## FA 26:1

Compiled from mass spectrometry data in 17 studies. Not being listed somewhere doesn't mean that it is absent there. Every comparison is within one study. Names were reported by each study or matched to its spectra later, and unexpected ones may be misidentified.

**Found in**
- blood plasma (Homo sapiens) [2 studies]
- ear skin (Mus musculus) [2 studies]
- feces (Mus musculus) [2 studies]
- basal ganglia (Mus musculus) [2 studies]
- cerebellum (Mus musculus) [2 studies]
- cerebral cortex (Mus musculus) [2 studies]
- hippocampus (Mus musculus) [2 studies]
- hypothalamus (Mus musculus) [2 studies]
- medulla (Mus musculus) [2 studies]
- midbrain (Mus musculus) [2 studies]
- olfactory bulb (Mus musculus) [2 studies]
- pons (Mus musculus) [2 studies]
- thalamus (Mus musculus) [2 studies]
- bulb (Allium sativum) [1 study]
- fruit (Fragaria x ananassa) [1 study]
- whole body (Haemonchus contortus) [1 study]
- HEK293 cells (Homo sapiens) [1 study]
- A549 cells (Homo sapiens) [1 study]
- A549 cells (Homo sapiens with Rickettsia parkeri) [1 study]
- feces (Homo sapiens) [1 study]
- HCT116 spheroids (Homo sapiens) [1 study]
- HT-29 spheroids (Homo sapiens) [1 study]
- mammary epithelial stem-like cells (Homo sapiens) [1 study]
- leaf (Lactuca sativa) [1 study]
- fruit (Malus domestica) [1 study]
- adrenal gland (Mus musculus) [1 study]
- brain (Mus musculus) [1 study]
- brown adipose tissue (Mus musculus) [1 study]
- kidney (Mus musculus) [1 study]
- small intestine (Mus musculus) [1 study]
- white adipose tissue (Mus musculus) [1 study]
- blood plasma (Mus musculus) [1 study]
- epididymal adipose tissue (Mus musculus) [1 study]
- leaf (Ocimum basilicum) [1 study]
- blood plasma (Rattus norvegicus) [1 study]

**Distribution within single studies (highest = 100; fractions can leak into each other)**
- Mus musculus: pons 100, midbrain 87, thalamus 85, medulla 73, down to hippocampus 21

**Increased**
- ear skin of mice at 10 weeks of age | Spade vs wild type at 10 weeks | 1.9x (n=3)
- feces of female C57BL/6J mice bearing subcutaneous tumors | high-cellulose purified diet vs low-fiber purified diet, both with anti-PD-1 | 2.4x (n=6)
- feces of female C57BL/6J mice bearing subcutaneous tumors | high-cellulose purified diet with 1.9% inulin vs low-fiber purified diet, both with anti-PD-1 | 1.6x (n=6)
- feces of female C57BL/6J mice bearing subcutaneous tumors | high-cellulose purified diet with 8% inulin vs low-fiber purified diet, both with anti-PD-1 | 1.6x (n=6)

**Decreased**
- blood plasma of pregnant women | preterm birth vs term birth | 1.6x (n=31)
- cerebellum of male and female C57BL/6NCrl mice | 16 weeks vs 3 weeks old | 2.7x (n=16)
- Toxoplasma gondii tachyzoites grown in human fibroblasts and purified from host cells | loss of ACL and ACS (no Shld-1) vs ACL knockout with ACS stabilised (Shld-1) | 3x (n=3)
- ear skin of mice at 8 weeks of age | Spade vs wild type at 8 weeks | 1.5x (n=4)